Title: MYO9B – Uncharacterized protein in Gallus gallus

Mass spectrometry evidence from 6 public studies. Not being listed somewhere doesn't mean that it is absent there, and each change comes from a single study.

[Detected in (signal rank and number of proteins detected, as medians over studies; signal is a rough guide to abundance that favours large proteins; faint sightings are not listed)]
bursa of Fabricius (Gallus gallus with Reticuloendotheliosis virus) — no. 620 of 5600 (1 study)
embryonic fibroblasts — no. 1400 of 2300 (1 study)
DT40 cells — no. 3700 of 6100 (1 study)
chondrogenic micromass culture — no. 3700 of 5900 (1 study)
liver — no. 3500 of 5300 (1 study)

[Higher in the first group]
chondrogenic micromass cultures from chicken embryonic limb bud chondroprogenitor cells; day 6 vs day 1 of chondrogenic culture: 1.5× (n=3)

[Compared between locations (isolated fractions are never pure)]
Gallus gallus embryo cells; migrasomes (trypsin) vs cell body: 1.3× lower (n=2)